C1rb Complement C1r-B subcomponent in Mus musculus

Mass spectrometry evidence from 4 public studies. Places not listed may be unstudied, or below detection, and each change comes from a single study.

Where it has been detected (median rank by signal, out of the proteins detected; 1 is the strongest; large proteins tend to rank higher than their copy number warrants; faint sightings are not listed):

prostate — no. 390 of 3100 (2 studies, 210 to 570)
seminal vesicle fluid — no. 170 of 530 (2 studies, 25 to 310)

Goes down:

prostate tissue of mice | hormone pellet (8 weeks) vs untreated | 8.3× (n=7)